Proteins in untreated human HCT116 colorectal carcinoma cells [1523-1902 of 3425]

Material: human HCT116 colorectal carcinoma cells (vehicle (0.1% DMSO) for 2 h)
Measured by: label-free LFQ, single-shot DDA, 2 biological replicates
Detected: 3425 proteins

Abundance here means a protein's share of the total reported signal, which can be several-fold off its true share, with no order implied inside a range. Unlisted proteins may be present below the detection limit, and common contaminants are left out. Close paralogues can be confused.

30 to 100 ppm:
gene	protein id	name
AAAS	Q9NRG9	Aladin
AASDHPPT	Q9NRN7	L-aminoadipate-semialdehyde dehydrogenase-phosphopantetheinyl transferase
ACAA1	P09110	3-ketoacyl-CoA thiolase, peroxisomal
ACADSB	P45954	Short/branched chain specific acyl-CoA dehydrogenase, mitochondrial
ACBD3	Q9H3P7	Golgi resident protein GCP60
ACOT9	Q9Y305	Acyl-coenzyme A thioesterase 9, mitochondrial
ACOX1	Q15067	Peroxisomal acyl-coenzyme A oxidase 1
ACSL4	O60488	Long-chain-fatty-acid--CoA ligase 4
ADISSP	Q9GZN8	Adipose-secreted signaling protein
ADNP	Q9H2P0	Activity-dependent neuroprotector homeobox protein
AK4	P27144	Adenylate kinase 4, mitochondrial
AKAP8L	Q9ULX6	A-kinase anchor protein 8-like
ANKRD17	O75179	Ankyrin repeat domain-containing protein 17
AP3D1	O14617	AP-3 complex subunit delta-1
AP3M1	Q9Y2T2	AP-3 complex subunit mu-1
APMAP	Q9HDC9	Adipocyte plasma membrane-associated protein
ARF5	P84085	ADP-ribosylation factor 5
ARF6	P62330	ADP-ribosylation factor 6
ARFIP1	P53367	Arfaptin-1
ARHGAP1	Q07960	Rho GTPase-activating protein 1
ARID1A	O14497	AT-rich interactive domain-containing protein 1A
ARL1	P40616	ADP-ribosylation factor-like protein 1
ARL3	P36405	ADP-ribosylation factor-like protein 3
ASCC3	Q8N3C0	Activating signal cointegrator 1 complex subunit 3
ASPH	Q12797	Aspartyl/asparaginyl beta-hydroxylase
ATP5MK	Q96IX5	ATP synthase F(0) complex subunit k, mitochondrial
ATP6V1C1	P21283	V-type proton ATPase subunit C 1
ATP6V1E1/ATP6V1E2	P36543	V-type proton ATPase subunit E 1
ATP6V1G1	O75348	V-type proton ATPase subunit G 1
ATXN2	Q99700	Ataxin-2
BCAS2	O75934	Pre-mRNA-splicing factor SPF27
BID	P55957	BH3-interacting domain death agonist
BLVRA	P53004	Biliverdin reductase A
BTF3L4	Q96K17	Transcription factor BTF3 homolog 4
BUD31	P41223	Protein BUD31 homolog
CAB39	Q9Y376	Calcium-binding protein 39
CALD1	Q05682	Caldesmon
CARM1	Q86X55	Histone-arginine methyltransferase CARM1
CASP7	P55210	Caspase-7
CCAR1	Q8IX12	Cell division cycle and apoptosis regulator protein 1
CCS	O14618	Copper chaperone for superoxide dismutase
CD9	P21926	CD9 antigen
CDC20	Q12834	Cell division cycle protein 20 homolog
CDCP1	Q9H5V8	CUB domain-containing protein 1
CDK5RAP3	Q96JB5	CDK5 regulatory subunit-associated protein 3
CHAF1B	Q13112	Chromatin assembly factor 1 subunit B
CHCHD4	Q8N4Q1	Mitochondrial intermembrane space import and assembly protein 40
CHMP2B	Q9UQN3	Charged multivesicular body protein 2b
CHMP4B	Q9H444	Charged multivesicular body protein 4b
CHMP5	Q9NZZ3	Charged multivesicular body protein 5
CHTOP	Q9Y3Y2	Chromatin target of PRMT1 protein
CIAO2B	Q9Y3D0	Cytosolic iron-sulfur assembly component 2B
CKS2	P33552	Cyclin-dependent kinases regulatory subunit 2
CLPP	Q16740	ATP-dependent Clp protease proteolytic subunit, mitochondrial
CNN3	Q15417	Calponin-3
COA4	Q9NYJ1	Cytochrome c oxidase assembly factor 4 homolog, mitochondrial
COASY	Q13057	Bifunctional coenzyme A synthase
COPG2	Q9UBF2	Coatomer subunit gamma-2
COPS7A	Q9UBW8	COP9 signalosome complex subunit 7a
COPS8	Q99627	COP9 signalosome complex subunit 8
CPSF7	Q8N684	Cleavage and polyadenylation specificity factor subunit 7
CPT1A	P50416	Carnitine O-palmitoyltransferase 1, liver isoform
CPT2	P23786	Carnitine O-palmitoyltransferase 2, mitochondrial
CRK	P46108	Adapter molecule crk
CRKL	P46109	Crk-like protein
CSK	P41240	Tyrosine-protein kinase CSK
CSTF3	Q12996	Cleavage stimulation factor subunit 3
CTBP2	P56545	C-terminal-binding protein 2
CTSA	P10619	Lysosomal protective protein
CUL3	Q13618	Cullin-3
CWF19L1	Q69YN2	CWF19-like protein 1
CZIB	Q9NWV4	CXXC motif containing zinc binding protein
DAP3	P51398	Small ribosomal subunit protein mS29
DCAF7	P61962	DDB1- and CUL4-associated factor 7
DCTN4	Q9UJW0	Dynactin subunit 4
DCUN1D1	Q96GG9	DCN1-like protein 1
DCUN1D5	Q9BTE7	DCN1-like protein 5
DDAH1	O94760	N(G),N(G)-dimethylarginine dimethylaminohydrolase 1
DDX20	Q9UHI6	Probable ATP-dependent RNA helicase DDX20
DHX29	Q7Z478	ATP-dependent RNA helicase DHX29
DIABLO	Q9NR28	Diablo IAP-binding mitochondrial protein
DIMT1	Q9UNQ2	Dimethyladenosine transferase
DNPEP	Q9ULA0	Aspartyl aminopeptidase
DNTTIP2	Q5QJE6	Deoxynucleotidyltransferase terminal-interacting protein 2
DPY30	Q9C005	Protein dpy-30 homolog
DTYMK	P23919	Thymidylate kinase
ECI2	O75521	Enoyl-CoA delta isomerase 2
EHD4	Q9H223	EH domain-containing protein 4
EIF2B2	P49770	Translation initiation factor eIF2B subunit beta
EIF2B5	Q13144	Translation initiation factor eIF2B subunit epsilon
ELP2	Q6IA86	Elongator complex protein 2
EMC8	O43402	ER membrane protein complex subunit 8
ENO2	P09104	Gamma-enolase
ENSA	O43768	Alpha-endosulfine
EPHX1	P07099	Epoxide hydrolase 1
EPS8L2	Q9H6S3	Epidermal growth factor receptor kinase substrate 8-like protein 2
ERLIN2	O94905	Erlin-2
ESF1	Q9H501	ESF1 homolog
ETHE1	O95571	Persulfide dioxygenase ETHE1, mitochondrial
EXOSC10	Q01780	Exosome complex component 10
EXOSC3	Q9NQT5	Exosome complex component RRP40
EXOSC4	Q9NPD3	Exosome complex component RRP41
EXOSC6	Q5RKV6	Exosome complex component MTR3
EXOSC8	Q96B26	Exosome complex component RRP43
EXOSC9	Q06265	Exosome complex component RRP45
F11R	Q9Y624	Junctional adhesion molecule A
FAF2	Q96CS3	FAS-associated factor 2
FAM162A	Q96A26	Protein FAM162A
FAM3C	Q92520	Protein FAM3C
FAM98A	Q8NCA5	Protein FAM98A
FECH	P22830	Ferrochelatase, mitochondrial
FIP1L1	Q6UN15	Pre-mRNA 3'-end-processing factor FIP1
GAK	O14976	Cyclin-G-associated kinase
GALE	Q14376	UDP-glucose 4-epimerase
GALK1	P51570	Galactokinase
GAMT	Q14353	Guanidinoacetate N-methyltransferase
GATAD2A	Q86YP4	Transcriptional repressor p66-alpha
GATD3	P0DPI2	Glutamine amidotransferase-like class 1 domain-containing protein 3, mitochondrial
GBF1	Q92538	Golgi-specific brefeldin A-resistance guanine nucleotide exchange factor 1
GCLM	P48507	Glutamate--cysteine ligase regulatory subunit
GEMIN4	P57678	Gem-associated protein 4
GGH	Q92820	Gamma-glutamyl hydrolase
GLS	O94925	Glutaminase kidney isoform, mitochondrial
GNAI1	P63096	Guanine nucleotide-binding protein G(i) subunit alpha-1
GNL1	P36915	Guanine nucleotide-binding protein-like 1
GNPNAT1	Q96EK6	Glucosamine 6-phosphate N-acetyltransferase
GPATCH4	Q5T3I0	G patch domain-containing protein 4
GPKOW	Q92917	G-patch domain and KOW motifs-containing protein
GTF3C1	Q12789	General transcription factor 3C polypeptide 1
GTF3C4	Q9UKN8	General transcription factor 3C polypeptide 4
GYG1	P46976	Glycogenin-1
H1-0	P07305	Histone H1.0
H1-10	Q92522	Histone H1.10
HCCS	P53701	Holocytochrome c-type synthase
HDAC1	Q13547	Histone deacetylase 1
HEBP1	Q9NRV9	Heme-binding protein 1
HEBP2	Q9Y5Z4	Heme-binding protein 2
HGH1	Q9BTY7	Protein HGH1 homolog
HLA-B	P01889	HLA class I histocompatibility antigen, B alpha chain
HLA-C	P10321	HLA class I histocompatibility antigen, C alpha chain
HMGN3	Q15651	High mobility group nucleosome-binding domain-containing protein 3
HOOK1	Q9UJC3	Protein Hook homolog 1
HPCAL1	P37235	Hippocalcin-like protein 1
HSBP1	O75506	Heat shock factor-binding protein 1
HSDL2	Q6YN16	Hydroxysteroid dehydrogenase-like protein 2
HSPA14	Q0VDF9	Heat shock 70 kDa protein 14
HYPK	Q9NX55	Huntingtin-interacting protein K
IDI1	Q13907	Isopentenyl-diphosphate Delta-isomerase 1
IK	Q13123	Protein Red
IL18	Q14116	Interleukin-18
ILK	Q13418	Scaffold protein ILK
ILKAP	Q9H0C8	Integrin-linked kinase-associated serine/threonine phosphatase 2C
IPO9	Q96P70	Importin-9
KDM1A	O60341	Lysine-specific histone demethylase 1A
KDM3B	Q7LBC6	Lysine-specific demethylase 3B
LAMP1	P11279	Lysosome-associated membrane glycoprotein 1
LARP4	Q71RC2	La-related protein 4
LAS1L	Q9Y4W2	Ribosomal biogenesis protein LAS1L
LCP1	P13796	Plastin-2
LIMS1	P48059	LIM and senescent cell antigen-like-containing domain protein 1
LLPH	Q9BRT6	Protein LLP homolog
LMAN2	Q12907	Vesicular integral-membrane protein VIP36
LSM14A	Q8ND56	Protein LSM14 homolog A
LSM8	O95777	U6 snRNA-associated Sm-like protein LSm8
LSR	Q86X29	Lipolysis-stimulated lipoprotein receptor
LTV1	Q96GA3	Protein LTV1 homolog
LYPLA2	O95372	Acyl-protein thioesterase 2
LYPLAL1	Q5VWZ2	Lysophospholipase-like protein 1
MAGED2	Q9UNF1	Melanoma-associated antigen D2
MAOB	P27338	Amine oxidase [flavin-containing] B
MAP2K3	P46734	Dual specificity mitogen-activated protein kinase kinase 3
MAPT	P10636	Microtubule-associated protein tau
MCCC2	Q9HCC0	Methylcrotonoyl-CoA carboxylase beta chain, mitochondrial
ME2	P23368	NAD-dependent malic enzyme, mitochondrial
MESD	Q14696	LRP chaperone MESD
MFAP1	P55081	Microfibrillar-associated protein 1
MIX23	Q4VC31	Protein MIX23
MMS19	Q96T76	MMS19 nucleotide excision repair protein homolog
MPST	P25325	3-mercaptopyruvate sulfurtransferase
MRPL14	Q6P1L8	Large ribosomal subunit protein uL14m
MRPL16	Q9NX20	Large ribosomal subunit protein uL16m
MRPL39	Q9NYK5	Large ribosomal subunit protein mL39
MRPL4	Q9BYD3	Large ribosomal subunit protein uL4m
MRPL41	Q8IXM3	Large ribosomal subunit protein mL41
MRPL43	Q8N983	Large ribosomal subunit protein mL43
MRPL46	Q9H2W6	Large ribosomal subunit protein mL46
MRPS18B	Q9Y676	Small ribosomal subunit protein mS40
MRPS30	Q9NP92	Large ribosomal subunit protein mL65
MRPS34	P82930	Small ribosomal subunit protein mS34
MTDH	Q86UE4	Protein LYRIC
MYO1D	O94832	Unconventional myosin-Id
NAA25	Q14CX7	N-alpha-acetyltransferase 25, NatB auxiliary subunit
NAPG	Q99747	Gamma-soluble NSF attachment protein
NDRG3	Q9UGV2	Protein NDRG3
NDUFA9	Q16795	NADH dehydrogenase [ubiquinone] 1 alpha subcomplex subunit 9, mitochondrial
NDUFB9	Q9Y6M9	NADH dehydrogenase [ubiquinone] 1 beta subcomplex subunit 9
NDUFS2	O75306	NADH dehydrogenase [ubiquinone] iron-sulfur protein 2, mitochondrial
NELFE	P18615	Negative elongation factor E
NIBAN2	Q96TA1	Protein Niban 2
NIP7	Q9Y221	60S ribosome subunit biogenesis protein NIP7 homolog
NKRF	O15226	NF-kappa-B-repressing factor
NOB1	Q9ULX3	RNA-binding protein NOB1
NOC4L	Q9BVI4	Nucleolar complex protein 4 homolog
NOL11	Q9H8H0	Nucleolar protein 11
NOP10	Q9NPE3	H/ACA ribonucleoprotein complex subunit 3
NT5C2	P49902	Cytosolic purine 5'-nucleotidase
NUCB1	Q02818	Nucleobindin-1
NUDCD2	Q8WVJ2	NudC domain-containing protein 2
NUP107	P57740	Nuclear pore complex protein Nup107
NUP153	P49790	Nuclear pore complex protein Nup153
NUP160	Q12769	Nuclear pore complex protein Nup160
NUP188	Q5SRE5	Nucleoporin NUP188
NUP214	P35658	Nuclear pore complex protein Nup214
NUP35	Q8NFH5	Nucleoporin NUP35
NUP54	Q7Z3B4	Nucleoporin p54
OAS3	Q9Y6K5	2'-5'-oligoadenylate synthase 3
OCIAD1	Q9NX40	OCIA domain-containing protein 1
OGT	O15294	UDP-N-acetylglucosamine--peptide N-acetylglucosaminyltransferase 110 kDa subunit
PAIP1	Q9H074	Polyadenylate-binding protein-interacting protein 1
PAPOLA	P51003	Poly(A) polymerase alpha
PAPSS2	O95340	Bifunctional 3'-phosphoadenosine 5'-phosphosulfate synthase 2
PARN	O95453	Poly(A)-specific ribonuclease PARN
PCLAF	Q15004	PCNA-associated factor
PCM1	Q15154	Pericentriolar material 1 protein
PCYT1A	P49585	Choline-phosphate cytidylyltransferase A
PDCD10	Q9BUL8	Programmed cell death protein 10
PDXDC1	Q6P996	Pyridoxal-dependent decarboxylase domain-containing protein 1
PELO	Q9BRX2	Protein pelota homolog
PGRMC1	O00264	Membrane-associated progesterone receptor component 1
PIP4K2C	Q8TBX8	Phosphatidylinositol 5-phosphate 4-kinase type-2 gamma
PIR	O00625	Pirin
PITHD1	Q9GZP4	PITH domain-containing protein 1
PITRM1	Q5JRX3	Presequence protease, mitochondrial
PLAA	Q9Y263	Phospholipase A-2-activating protein
PLCB3	Q01970	1-phosphatidylinositol 4,5-bisphosphate phosphodiesterase beta-3
PLOD1	Q02809	Procollagen-lysine,2-oxoglutarate 5-dioxygenase 1
PNO1	Q9NRX1	RNA-binding protein PNO1
PNPO	Q9NVS9	Pyridoxine-5'-phosphate oxidase
POLD1	P28340	DNA polymerase delta catalytic subunit
POLR1A	O95602	DNA-directed RNA polymerase I subunit RPA1
POLR2C	P19387	DNA-directed RNA polymerase II subunit RPB3
POLR2L	P62875	DNA-directed RNA polymerases I, II, and III subunit RPABC5
POLRMT	O00411	DNA-directed RNA polymerase, mitochondrial
PPFIBP1	Q86W92	Liprin-beta-1
PPIE	Q9UNP9	Peptidyl-prolyl cis-trans isomerase E
PPIL3	Q9H2H8	Peptidyl-prolyl cis-trans isomerase-like 3
PPIL4	Q8WUA2	Peptidyl-prolyl cis-trans isomerase-like 4
PPP1R14B	Q96C90	Protein phosphatase 1 regulatory subunit 14B
PPP1R2/PPP1R2B	P41236	Protein phosphatase inhibitor 2
PPP3R1	P63098	Calcineurin subunit B type 1
PPP4C	P60510	Serine/threonine-protein phosphatase 4 catalytic subunit
PPP4R2	Q9NY27	Serine/threonine-protein phosphatase 4 regulatory subunit 2
PPP6C	O00743	Serine/threonine-protein phosphatase 6 catalytic subunit
PQBP1	O60828	Polyglutamine-binding protein 1
PRMT3	O60678	Protein arginine N-methyltransferase 3
PRRC1	Q96M27	Protein PRRC1
PRRC2A	P48634	Protein PRRC2A
PSMG1	O95456	Proteasome assembly chaperone 1
PTBP3	O95758	Polypyrimidine tract-binding protein 3
PTGES2	Q9H7Z7	Prostaglandin E synthase 2
PTPA	Q15257	Serine/threonine-protein phosphatase 2A activator
PUM1	Q14671	Pumilio homolog 1
PXN	P49023	Paxillin
RAB10	P61026	Ras-related protein Rab-10
RAB21	Q9UL25	Ras-related protein Rab-21
RAB35	Q15286	Ras-related protein Rab-35
RABGGTB	P53611	Geranylgeranyl transferase type-2 subunit beta
RAD21	O60216	Double-strand-break repair protein rad21 homolog
RAD23A	P54725	UV excision repair protein RAD23 homolog A
RALB	P11234	Ras-related protein Ral-B
RBM10	P98175	RNA-binding protein 10
RBM26	Q5T8P6	RNA-binding protein 26
RBX1	P62877	E3 ubiquitin-protein ligase RBX1
RER1	O15258	Protein RER1
REXO2	Q9Y3B8	Oligoribonuclease, mitochondrial
RFC3	P40938	Replication factor C subunit 3
RGS10	O43665	Regulator of G-protein signaling 10
RIDA	P52758	2-iminobutanoate/2-iminopropanoate deaminase
RMDN1	Q96DB5	Regulator of microtubule dynamics protein 1
RNF126	Q9BV68	E3 ubiquitin-protein ligase RNF126
RNF20	Q5VTR2	E3 ubiquitin-protein ligase BRE1A
RNMT	O43148	mRNA cap guanine-N(7) methyltransferase
RPAP3	Q9H6T3	RNA polymerase II-associated protein 3
RPF1	Q9H9Y2	Ribosome production factor 1
RPIA	P49247	Ribose-5-phosphate isomerase
RPL7L1	Q6DKI1	Ribosomal protein uL30-like
RPRD1B	Q9NQG5	Regulation of nuclear pre-mRNA domain-containing protein 1B
RPS6KA1	Q15418	Ribosomal protein S6 kinase alpha-1
RPS6KA3	P51812	Ribosomal protein S6 kinase alpha-3
RRP1	P56182	Ribosomal RNA processing protein 1 homolog A
RTF2	Q9BY42	Replication termination factor 2
SAMHD1	Q9Y3Z3	Deoxynucleoside triphosphate triphosphohydrolase SAMHD1
SAR1A	Q9NR31	Small COPII coat GTPase SAR1A
SCAMP3	O14828	Secretory carrier-associated membrane protein 3
SDCBP	O00560	Syntenin-1
SEH1L	Q96EE3	Nucleoporin SEH1
SEPHS1	P49903	Selenide, water dikinase 1
SEPTIN10	Q9P0V9	Septin-10
SF3A2	Q15428	Splicing factor 3A subunit 2
SHMT1	P34896	Serine hydroxymethyltransferase, cytosolic
SLC16A3	O15427	Monocarboxylate transporter 4
SLC1A5	Q15758	Neutral amino acid transporter B(0)
SLC25A24	Q6NUK1	Mitochondrial adenyl nucleotide antiporter SLC25A24
SLC29A1	Q99808	Equilibrative nucleoside transporter 1
SLC38A2	Q96QD8	Sodium-coupled neutral amino acid symporter 2
SLC4A1AP	Q9BWU0	Kanadaptin
SLK	Q9H2G2	STE20-like serine/threonine-protein kinase
SLTM	Q9NWH9	SAFB-like transcription modulator
SMARCA4	P51532	SWI/SNF-related matrix-associated actin-dependent regulator of chromatin subfamily A member 4
SMARCE1	Q969G3	SWI/SNF-related matrix-associated actin-dependent regulator of chromatin subfamily E member 1
SMCHD1	A6NHR9	Structural maintenance of chromosomes flexible hinge domain-containing protein 1
SMNDC1	O75940	Survival of motor neuron-related-splicing factor 30
SNAP23	O00161	Synaptosomal-associated protein 23
SNAP29	O95721	Synaptosomal-associated protein 29
SNRPB2	P08579	U2 small nuclear ribonucleoprotein B''
SNX5	Q9Y5X3	Sorting nexin-5
SNX6	Q9UNH7	Sorting nexin-6
SPATS2L	Q9NUQ6	SPATS2-like protein
SPCS3	P61009	Signal peptidase complex subunit 3
SRSF10	O75494	Serine/arginine-rich splicing factor 10
SRXN1	Q9BYN0	Sulfiredoxin-1
SSR4	P51571	Translocon-associated protein subunit delta
ST14	Q9Y5Y6	Suppressor of tumorigenicity 14 protein
STAT3	P40763	Signal transducer and activator of transcription 3
STK24	Q9Y6E0	Serine/threonine-protein kinase 24
STT3B	Q8TCJ2	Dolichyl-diphosphooligosaccharide--protein glycosyltransferase subunit STT3B
STUB1	Q9UNE7	E3 ubiquitin-protein ligase CHIP
SYAP1	Q96A49	Synapse-associated protein 1
SYMPK	Q92797	Symplekin
TACC3	Q9Y6A5	Transforming acidic coiled-coil-containing protein 3
TACO1	Q9BSH4	Translational activator of cytochrome c oxidase 1
TATDN1	Q6P1N9	Deoxyribonuclease TATDN1
TBCD	Q9BTW9	Tubulin-specific chaperone D
THUMPD3	Q9BV44	tRNA (guanine(6)-N(2))-methyltransferase THUMP3
TIMELESS	Q9UNS1	Protein timeless homolog
TIMM50	Q3ZCQ8	Mitochondrial import inner membrane translocase subunit TIM50
TIMM8A	O60220	Mitochondrial import inner membrane translocase subunit Tim8 A
TIMM9	Q9Y5J7	Mitochondrial import inner membrane translocase subunit Tim9
TKFC	Q3LXA3	Triokinase/FMN cyclase
TMED2	Q15363	Transmembrane emp24 domain-containing protein 2
TOMM20	Q15388	Mitochondrial import receptor subunit TOM20 homolog
TOP2A	P11388	DNA topoisomerase 2-alpha
TP53BP1	Q12888	TP53-binding protein 1
TPP2	P29144	Tripeptidyl-peptidase 2
TRA2A	Q13595	Transformer-2 protein homolog alpha
TRIP12	Q14669	E3 ubiquitin-protein ligase TRIP12
TRMT1	Q9NXH9	tRNA (guanine(26)-N(2))-dimethyltransferase
TUBB4A	P04350	Tubulin beta-4A chain
TUBG1/TUBG2	P23258	Tubulin gamma-1 chain
TXN2	Q99757	Thioredoxin, mitochondrial
UBA3	Q8TBC4	NEDD8-activating enzyme E1 catalytic subunit
UBE2H	P62256	Ubiquitin-conjugating enzyme E2 H
UBE2Z	Q9H832	Ubiquitin-conjugating enzyme E2 Z
UBE3A	Q05086	Ubiquitin-protein ligase E3A
UBXN1	Q04323	UBX domain-containing protein 1
UFC1	Q9Y3C8	Ubiquitin-fold modifier-conjugating enzyme 1
UFL1	O94874	E3 UFM1-protein ligase 1
UGP2	Q16851	UTP--glucose-1-phosphate uridylyltransferase
UQCRQ	O14949	Cytochrome b-c1 complex subunit 8
UROD	P06132	Uroporphyrinogen decarboxylase
USP3	Q9Y6I4	Ubiquitin carboxyl-terminal hydrolase 3
USP39	Q53GS9	Ubiquitin carboxyl-terminal hydrolase 39
USP9X	Q93008	Ubiquitin carboxyl-terminal hydrolase 9X
UTP14A	Q9BVJ6	U3 small nucleolar RNA-associated protein 14 homolog A
UTP15	Q8TED0	U3 small nucleolar RNA-associated protein 15 homolog
UTP4	Q969X6	U3 small nucleolar RNA-associated protein 4 homolog
VAMP3	Q15836	Vesicle-associated membrane protein 3
VPS16	Q9H269	Vacuolar protein sorting-associated protein 16 homolog
VPS26A	O75436	Vacuolar protein sorting-associated protein 26A
VPS4A	Q9UN37	Vacuolar protein sorting-associated protein 4A
VPS4B	O75351	Vacuolar protein sorting-associated protein 4B
WBP11	Q9Y2W2	WW domain-binding protein 11
XPO7	Q9UIA9	Exportin-7
YKT6	O15498	Synaptobrevin homolog YKT6
YLPM1	P49750	YLP motif-containing protein 1
YTHDF3	Q7Z739	YTH domain-containing family protein 3
ZNF622	Q969S3	Cytoplasmic 60S subunit biogenesis factor ZNF622
ZNRD2	O60232	Protein ZNRD2
ZPR1	O75312	Zinc finger protein ZPR1
ZW10	O43264	Centromere/kinetochore protein zw10 homolog